CTHT_0067850 (AP-1 complex subunit gamma), Chaetomium thermophilum

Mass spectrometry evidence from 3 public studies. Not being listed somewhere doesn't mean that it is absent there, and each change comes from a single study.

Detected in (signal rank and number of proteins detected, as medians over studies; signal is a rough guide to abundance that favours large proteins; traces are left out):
• cultured cells [rank 320 of 5000 (1 study)]
• mycelium [rank 930 of 3700 (1 study)]

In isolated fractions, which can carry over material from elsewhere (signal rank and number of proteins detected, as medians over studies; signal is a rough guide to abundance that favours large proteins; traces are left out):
• cultured cells, high-molecular-weight SEC fractions [rank 520 of 3000 (1 study)]